## CE 14:1

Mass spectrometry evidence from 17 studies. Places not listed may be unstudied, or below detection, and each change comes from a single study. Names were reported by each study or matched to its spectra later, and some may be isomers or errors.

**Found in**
• blood plasma (Homo sapiens) | 5 studies
• blood serum (Bos taurus) | 1 study
• blood serum (Homo sapiens) | 1 study
• umbilical cord blood plasma (Homo sapiens) | 1 study
• MCF-7 cells (Homo sapiens) | 1 study
• T-47D cells (Homo sapiens) | 1 study
• A549 cells (Homo sapiens) | 1 study
• adrenal gland (Mus musculus) | 1 study
• ear skin (Mus musculus) | 1 study
• testis (Mus musculus) | 1 study
• liver (Mus musculus) | 1 study
• liver tumor (Mus musculus) | 1 study
• white adipose tissue (Myotis lucifugus) | 1 study

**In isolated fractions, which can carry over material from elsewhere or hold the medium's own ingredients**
• corpus luteum, lipid droplets (Bos taurus) | 1 study
• SH-SY5Y cells, endolysosomes (Homo sapiens) | 1 study

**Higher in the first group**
• NRF2 Neh4,5 mutant vs luciferase construct, both with doxycycline, in human A549 lung cancer cells with doxycycline-inducible NRF2 shRNA and rescue construct: 1.5× (n=4)
• TLR2 ligand (48 h) vs no ligand, both preloaded with acetylated LDL, in bone marrow-derived macrophages from male C57BL/6J mice: 1.6× (n=4)
• TLR3 ligand (48 h) vs no ligand, both preloaded with acetylated LDL, in bone marrow-derived macrophages from male C57BL/6J mice: 2.8× (n=4)
• TLR4 ligand (48 h) vs no ligand, both preloaded with acetylated LDL, in bone marrow-derived macrophages from male C57BL/6J mice: 5.2× (n=4)
• TLR7 ligand (48 h) vs no ligand, both preloaded with acetylated LDL, in bone marrow-derived macrophages from male C57BL/6J mice: 5.4× (n=4)
• TLR9 ligand (48 h) vs no ligand, both preloaded with acetylated LDL, in bone marrow-derived macrophages from male C57BL/6J mice: 1.9× (n=4)
• TLR3 ligand (24 h) vs untreated, in bone marrow-derived macrophages differentiated in culture from C57BL/6J mice: quantified only in TLR3 24 h (n=4)
• palbociclib (200 nM, 7 days) vs DMSO, in human MCF-7 breast cancer cells: 1.5× (n=4)
• giredestrant plus palbociclib (7 days) vs DMSO, in human MCF-7 breast cancer cells: 3.4× (n=4)
• Ldlr knockout vs wild type, both on high cholesterol/high fat diet, in thioglycollate-elicited peritoneal macrophages of male mice: 2.7× (n=9)
• palbociclib (200 nM, 7 days) vs DMSO, in human T-47D breast cancer cells: 1.6× (n=4)
• giredestrant plus palbociclib (7 days) vs DMSO, in human T-47D breast cancer cells: 1.7× (n=4)

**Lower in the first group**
• doxycycline vs no doxycycline, luciferase construct, in human A549 lung cancer cells with doxycycline-inducible NRF2 shRNA and rescue construct: 1.6× (n=4)